F2 (Prothrombin) in Felis catus

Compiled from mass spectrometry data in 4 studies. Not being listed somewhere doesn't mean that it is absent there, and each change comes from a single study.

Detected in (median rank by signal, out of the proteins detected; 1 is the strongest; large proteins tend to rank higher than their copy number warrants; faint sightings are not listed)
- blood serum | rank 36 of 860 (2 studies, 31 to 41)
- renal medulla | rank 220 of 2400 (1 study)
- connective tissue | rank 260 of 1800 (1 study)
- renal cortex | rank 630 of 2600 (1 study)